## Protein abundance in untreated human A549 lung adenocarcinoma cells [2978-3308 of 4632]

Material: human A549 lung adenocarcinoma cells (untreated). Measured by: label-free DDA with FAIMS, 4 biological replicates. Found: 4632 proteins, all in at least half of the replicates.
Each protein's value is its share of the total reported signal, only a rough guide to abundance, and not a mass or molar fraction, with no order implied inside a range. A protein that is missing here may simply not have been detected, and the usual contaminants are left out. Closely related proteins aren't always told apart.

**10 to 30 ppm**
Symbol	Name
ABCB6	ATP-binding cassette sub-family B member 6
ACBD5	Acyl-CoA-binding domain-containing protein 5
ADAM9	Disintegrin and metalloproteinase domain-containing protein 9
ADCY10	Adenylate cyclase type 10
ADD2	Beta-adducin
ADISSP	Adipose-secreted signaling protein
AFAP1L2	Actin filament-associated protein 1-like 2
AGO1	Protein argonaute-1
AGPAT5	1-acyl-sn-glycerol-3-phosphate acyltransferase epsilon
AKAP1	A-kinase anchor protein 1, mitochondrial
AKAP8	A-kinase anchor protein 8
ANAPC4	Anaphase-promoting complex subunit 4
ANKLE2	Ankyrin repeat and LEM domain-containing protein 2
AP3S1	AP-3 complex subunit sigma-1
APP	Amyloid-beta precursor protein
ARFGAP1	ADP-ribosylation factor GTPase-activating protein 1
ARFGEF2	Brefeldin A-inhibited guanine nucleotide-exchange protein 2
ARMC10	Armadillo repeat-containing protein 10
ASCC2	Activating signal cointegrator 1 complex subunit 2
ASH2L	Set1/Ash2 histone methyltransferase complex subunit ASH2
ASPSCR1	Tether containing UBX domain for GLUT4
ATAD2	ATPase family AAA domain-containing protein 2
ATL2	Atlastin-2
BCAS2	Pre-mRNA-splicing factor SPF27
BICC1	Protein bicaudal C homolog 1
BPNT2	Golgi-resident adenosine 3',5'-bisphosphate 3'-phosphatase
BRD2	Bromodomain-containing protein 2
CA2	Carbonic anhydrase 2
CADM1	Cell adhesion molecule 1
CASP6	Caspase-6
CASP7	Caspase-7
CCDC97	Coiled-coil domain-containing protein 97
CCS	Copper chaperone for superoxide dismutase
CCZ1B	Vacuolar fusion protein CCZ1 homolog B
CD46	Membrane cofactor protein
CDC16	Cell division cycle protein 16 homolog
CDCP1	CUB domain-containing protein 1
CDIPT	CDP-diacylglycerol--inositol 3-phosphatidyltransferase
CDK5RAP3	CDK5 regulatory subunit-associated protein 3
CDK9	Cyclin-dependent kinase 9
CDKN2AIPNL	CDKN2AIP N-terminal-like protein
CEBPB	CCAAT/enhancer-binding protein beta
CEP135	Centrosomal protein of 135 kDa
CEP55	Centrosomal protein of 55 kDa
CES1	Liver carboxylesterase 1
CFDP1	Craniofacial development protein 1
CHAMP1	Chromosome alignment-maintaining phosphoprotein 1
CHCHD6	MICOS complex subunit MIC25
CHD1	Chromodomain-helicase-DNA-binding protein 1
CHD1L	Chromodomain-helicase-DNA-binding protein 1-like
CHML	Rab proteins geranylgeranyltransferase component A 2
CHMP4A	Charged multivesicular body protein 4a
CHMP7	Charged multivesicular body protein 7
CLASP2	CLIP-associating protein 2
CLCC1	Chloride channel CLIC-like protein 1
CLPP	ATP-dependent Clp protease proteolytic subunit, mitochondrial
COL5A1	Collagen alpha-1(V) chain
COMMD7	COMM domain-containing protein 7
COQ9	Ubiquinone biosynthesis protein COQ9, mitochondrial
CPNE2	Copine-2
CPNE8	Copine-8
CPT2	Carnitine O-palmitoyltransferase 2, mitochondrial
CPVL	Probable serine carboxypeptidase CPVL
CRLF3	Cytokine receptor-like factor 3
CRTAP	Cartilage-associated protein
CTCF	Transcriptional repressor CTCF
CTSA	Lysosomal protective protein
CWC15	Spliceosome-associated protein CWC15 homolog
CXorf38	Uncharacterized protein CXorf38
CYP24A1	1,25-dihydroxyvitamin D(3) 24-hydroxylase, mitochondrial
CYP27A1	Sterol 26-hydroxylase, mitochondrial
CYP4F11	Cytochrome P450 4F11
DAB2	Disabled homolog 2
DAG1	Dystroglycan 1
DBR1	Lariat debranching enzyme
DCUN1D1	DCN1-like protein 1
DCXR	L-xylulose reductase
DDX55	ATP-dependent RNA helicase DDX55
DEGS1	Sphingolipid delta(4)-desaturase DES1
DHODH	Dihydroorotate dehydrogenase (quinone), mitochondrial
DHRS3	Short-chain dehydrogenase/reductase 3
DHRS7B	Dehydrogenase/reductase SDR family member 7B
DIP2B	Disco-interacting protein 2 homolog B
DKK1	Dickkopf-related protein 1
DNAAF10	Dynein axonemal assembly factor 10
DNAJB12	DnaJ homolog subfamily B member 12
DNAJC11	DnaJ homolog subfamily C member 11
DUSP12	Dual specificity protein phosphatase 12
DYNLT3	Dynein light chain Tctex-type 3
ECE1	Endothelin-converting enzyme 1
EED	Polycomb protein EED
EIF2B3	Translation initiation factor eIF2B subunit gamma
ELOVL1	Very long chain fatty acid elongase 1
EMC10	ER membrane protein complex subunit 10
EPB41	Protein 4.1
EPN2	Epsin-2
ERC1	ELKS/Rab6-interacting/CAST family member 1
ERGIC3	Endoplasmic reticulum-Golgi intermediate compartment protein 3
ERVK-9	Endogenous retrovirus group K member 9 Pol protein
ETNK1	Ethanolamine kinase 1
F11R	Junctional adhesion molecule A
FADD	FAS-associated death domain protein
FAR1	Fatty acyl-CoA reductase 1
FASTKD5	FAST kinase domain-containing protein 5, mitochondrial
FKBP8	Peptidyl-prolyl cis-trans isomerase FKBP8
FNDC3A	Fibronectin type-III domain-containing protein 3A
FNTB	Protein farnesyltransferase subunit beta
GAK	Cyclin-G-associated kinase
GATAD2A	Transcriptional repressor p66-alpha
GEMIN2	Gem-associated protein 2
GFPT2	Glutamine--fructose-6-phosphate aminotransferase [isomerizing] 2
GID8	Glucose-induced degradation protein 8 homolog
GLB1	Beta-galactosidase
GLDC	Glycine dehydrogenase (decarboxylating), mitochondrial
GLRX2	Glutaredoxin-2, mitochondrial
GLYR1	Cytokine-like nuclear factor N-PAC
GMPR2	GMP reductase 2
GNAQ	Guanine nucleotide-binding protein G(q) subunit alpha
GNL1	Guanine nucleotide-binding protein-like 1
GOLIM4	Golgi integral membrane protein 4
GRIPAP1	GRIP1-associated protein 1
GSTZ1	Maleylacetoacetate isomerase
GTF3C2	General transcription factor 3C polypeptide 2
GYG1	Glycogenin-1
HAGH	Hydroxyacylglutathione hydrolase, mitochondrial
HAUS6	HAUS augmin-like complex subunit 6
HEATR3	HEAT repeat-containing protein 3
HIGD2A	HIG1 domain family member 2A, mitochondrial
HIP1R	Huntingtin-interacting protein 1-related protein
HLTF	Helicase-like transcription factor
HSDL1	Inactive hydroxysteroid dehydrogenase-like protein 1
HTT	Huntingtin
HYPK	Huntingtin-interacting protein K
ICMT	Protein-S-isoprenylcysteine O-methyltransferase
IFIT5	Interferon-induced protein with tetratricopeptide repeats 5
IGFBP4	Insulin-like growth factor-binding protein 4
IKBKG	NF-kappa-B essential modulator
IQGAP2	Ras GTPase-activating-like protein IQGAP2
IQGAP3	Ras GTPase-activating-like protein IQGAP3
ITGA5	Integrin alpha-5
ITGA7	Integrin alpha-7
ITPRID2	Protein ITPRID2
ITPRIP	Inositol 1,4,5-trisphosphate receptor-interacting protein
JAK1	Tyrosine-protein kinase JAK1
JMJD6	Bifunctional arginine demethylase and lysyl-hydroxylase JMJD6
KIDINS220	Kinase D-interacting substrate of 220 kDa
KIF22	Kinesin-like protein KIF22
KYAT3	Kynurenine--oxoglutarate transaminase 3
LAMC1	Laminin subunit gamma-1
LAMTOR5	Ragulator complex protein LAMTOR5
LARS2	Leucine--tRNA ligase, mitochondrial
LIN7A	Protein lin-7 homolog A
LIN7C	Protein lin-7 homolog C
LNPEP	Leucyl-cystinyl aminopeptidase
LRBA	Lipopolysaccharide-responsive and beige-like anchor protein
LSM1	U6 snRNA-associated Sm-like protein LSm1
LSM14B	Protein LSM14 homolog B
LYRM7	Complex III assembly factor LYRM7
MAD2L1	Mitotic spindle assembly checkpoint protein MAD2A
MAPK3	Mitogen-activated protein kinase 3
MAPRE2	Microtubule-associated protein RP/EB family member 2
MARCHF5	E3 ubiquitin-protein ligase MARCHF5
MCCC1	Methylcrotonoyl-CoA carboxylase subunit alpha, mitochondrial
MCOLN1	Mucolipin-1
MEAF6	Chromatin modification-related protein MEAF6
MEPCE	7SK snRNA methylphosphate capping enzyme
METTL3	N(6)-adenosine-methyltransferase catalytic subunit METTL3
MFSD10	Major facilitator superfamily domain-containing protein 10
MGA	MAX gene-associated protein
MMTAG2	Multiple myeloma tumor-associated protein 2
MNAT1	CDK-activating kinase assembly factor MAT1
MRM3	rRNA methyltransferase 3, mitochondrial
MRPL23	Large ribosomal subunit protein uL23m
MRPL27	Large ribosomal subunit protein bL27m
MRPL28	Large ribosomal subunit protein bL28m
MRPL46	Large ribosomal subunit protein mL46
MRPL50	Large ribosomal subunit protein mL50
MRPS17	Small ribosomal subunit protein uS17m
MRPS18A	Large ribosomal subunit protein mL66
MRPS26	Small ribosomal subunit protein mS26
MRPS5	Small ribosomal subunit protein uS5m
MSTO1	Protein misato homolog 1
MTHFS	5-formyltetrahydrofolate cyclo-ligase
MTMR2	Phosphatidylinositol-3,5-bisphosphate 3-phosphatase MTMR2
MYEF2	Myelin expression factor 2
NAA30	N-alpha-acetyltransferase 30
NAPG	Gamma-soluble NSF attachment protein
NBAS	NBAS subunit of NRZ tethering complex
NCBP2	Nuclear cap-binding protein subunit 2
NCBP3	Nuclear cap-binding protein subunit 3
NCDN	Neurochondrin
NECAP2	Adaptin ear-binding coat-associated protein 2
NELFA	Negative elongation factor A
NEU1	Sialidase-1
NFKB1	Nuclear factor NF-kappa-B p105 subunit
NHLRC2	NHL repeat-containing protein 2
NLE1	Notchless protein homolog 1
NOL7	U3 small nucleolar RNA-associated protein NOL7
NOTCH2	Neurogenic locus notch homolog protein 2
NRAS	GTPase NRas
NUBP1	Cytosolic Fe-S cluster assembly factor NUBP1
NUDT15	Nucleotide triphosphate diphosphatase NUDT15
NUDT9	ADP-ribose pyrophosphatase, mitochondrial
OGFOD1	Prolyl 3-hydroxylase OGFOD1
ORC3	Origin recognition complex subunit 3
PACSIN3	Protein kinase C and casein kinase substrate in neurons protein 3
PAF1	RNA polymerase II-associated factor 1 homolog
PAK1IP1	p21-activated protein kinase-interacting protein 1
PALM2AKAP2	PALM2-AKAP2 fusion protein
PALS2	Protein PALS2
PAQR5	Membrane progestin receptor gamma
PARD3	Partitioning defective 3 homolog
PDHX	Pyruvate dehydrogenase protein X component, mitochondrial
PEX11B	Peroxisomal membrane protein 11B
PHF6	PHD finger protein 6
PIN1	Peptidyl-prolyl cis-trans isomerase NIMA-interacting 1
PITHD1	PITH domain-containing protein 1
PM20D2	Xaa-Arg dipeptidase
PMEL	Melanocyte protein PMEL
PNMA2	Paraneoplastic antigen Ma2
PNPLA6	Patatin-like phospholipase domain-containing protein 6
PPFIA1	Liprin-alpha-1
PPIL4	Peptidyl-prolyl cis-trans isomerase-like 4
PPP1R18	Phostensin
PPP1R2B	Protein phosphatase inhibitor 2 family member B
PPP1R9B	Neurabin-2
PPT1	Palmitoyl-protein thioesterase 1
PREPL	Prolyl endopeptidase-like
PRKACB	cAMP-dependent protein kinase catalytic subunit beta
PRKCD	Protein kinase C delta type
PROCR	Endothelial protein C receptor
PRSS23	Serine protease 23
PRUNE2	Protein prune homolog 2
PSMB8	Proteasome subunit beta type-8
PSMG3	Proteasome assembly chaperone 3
PTGFRN	Prostaglandin F2 receptor negative regulator
PTPN12	Tyrosine-protein phosphatase non-receptor type 12
PUM1	Pumilio homolog 1
PVR	Poliovirus receptor
PYCR2	Pyrroline-5-carboxylate reductase 2
RAB23	Ras-related protein Rab-23
RABGGTB	Geranylgeranyl transferase type-2 subunit beta
RAD23A	UV excision repair protein RAD23 homolog A
RBBP9	Serine hydrolase RBBP9
RBM34	RNA-binding protein 34
RBX1	E3 ubiquitin-protein ligase RBX1
RDH14	Retinol dehydrogenase 14
REEP4	Receptor expression-enhancing protein 4
RHOF	Rho-related GTP-binding protein RhoF
RMDN3	Regulator of microtubule dynamics protein 3
RMND1	Required for meiotic nuclear division protein 1 homolog
RP2	Protein XRP2
RPE	Ribulose-phosphate 3-epimerase
RPS4Y1	Small ribosomal subunit protein eS4, Y isoform 1
RPS6KB1	Ribosomal protein S6 kinase beta-1
RRAS2	Ras-related protein R-Ras2
RWDD1	RWD domain-containing protein 1
SAAL1	Protein SAAL1
SCAF11	Protein SCAF11
SCARB1	Scavenger receptor class B member 1
SCO1	Protein SCO1 homolog, mitochondrial
SCPEP1	Retinoid-inducible serine carboxypeptidase
SEPTIN6	Septin-6
SHC1	SHC-transforming protein 1
SLC38A1	Sodium-coupled neutral amino acid symporter 1
SLC39A10	Zinc transporter ZIP10
SLC44A1	Choline transporter-like protein 1
SMAD4	Mothers against decapentaplegic homolog 4
SMARCC2	SWI/SNF complex subunit SMARCC2
SMARCD2	SWI/SNF-related matrix-associated actin-dependent regulator of chromatin subfamily D member 2
SNAP29	Synaptosomal-associated protein 29
SNAPIN	SNARE-associated protein Snapin
SNX8	Sorting nexin-8
SOAT1	Sterol O-acyltransferase 1
SPECC1L	Cytospin-A
SPINT2	Kunitz-type protease inhibitor 2
SRFBP1	Serum response factor-binding protein 1
SRGAP2	SLIT-ROBO Rho GTPase-activating protein 2
SRR	Serine racemase
STAT2	Signal transducer and activator of transcription 2
STRA6	Receptor for retinol uptake STRA6
SVIP	Small VCP/p97-interacting protein
TAMM41	Phosphatidate cytidylyltransferase, mitochondrial
TAPBP	Tapasin
TFB2M	Dimethyladenosine transferase 2, mitochondrial
TGOLN2	Trans-Golgi network integral membrane protein 2
TGS1	Trimethylguanosine synthase
TMEM11	Transmembrane protein 11, mitochondrial
TP53RK	EKC/KEOPS complex subunit TP53RK
TPBG	Trophoblast glycoprotein
TRAF2	TNF receptor-associated factor 2
TRAPPC3	Trafficking protein particle complex subunit 3
TRIM21	E3 ubiquitin-protein ligase TRIM21
TRIP10	Cdc42-interacting protein 4
TRIP4	Activating signal cointegrator 1
TRMT61A	tRNA (adenine(58)-N(1))-methyltransferase catalytic subunit TRMT61A
TSPAN4	Tetraspanin-4
TTC27	Tetratricopeptide repeat protein 27
TTC4	Tetratricopeptide repeat protein 4
TTN	Titin
TYMP	Thymidine phosphorylase
UAP1L1	UDP-N-acetylhexosamine pyrophosphorylase-like protein 1
UBE2G1	Ubiquitin-conjugating enzyme E2 G1
UBE4B	Ubiquitin conjugation factor E4 B
UBQLN4	Ubiquilin-4
UBR5	E3 ubiquitin-protein ligase UBR5
UBR7	Putative E3 ubiquitin-protein ligase UBR7
UFSP2	Ufm1-specific protease 2
UGCG	Ceramide glucosyltransferase
UNC13D	Protein unc-13 homolog D
UNG	Uracil-DNA glycosylase
UQCR10	Cytochrome b-c1 complex subunit 9
USP22	Ubiquitin carboxyl-terminal hydrolase 22
UTP25	U3 small nucleolar RNA-associated protein 25 homolog
VAMP3	Vesicle-associated membrane protein 3
VCPIP1	Deubiquitinating protein VCPIP1
VMP1	Vacuole membrane protein 1
VPS11	Vacuolar protein sorting-associated protein 11 homolog
VPS25	Vacuolar protein-sorting-associated protein 25
VPS28	Vacuolar protein sorting-associated protein 28 homolog
VPS4A	Vacuolar protein sorting-associated protein 4A
VPS51	Vacuolar protein sorting-associated protein 51 homolog
WARS2	Tryptophan--tRNA ligase, mitochondrial
WDR44	WD repeat-containing protein 44
WDR70	WD repeat-containing protein 70
YAP1	Transcriptional coactivator YAP1
YME1L1	ATP-dependent zinc metalloprotease YME1L1
ZC3H14	Zinc finger CCCH domain-containing protein 14
ZFAND6	AN1-type zinc finger protein 6
ZFPL1	Zinc finger protein-like 1
ZNF622	Cytoplasmic 60S subunit biogenesis factor ZNF622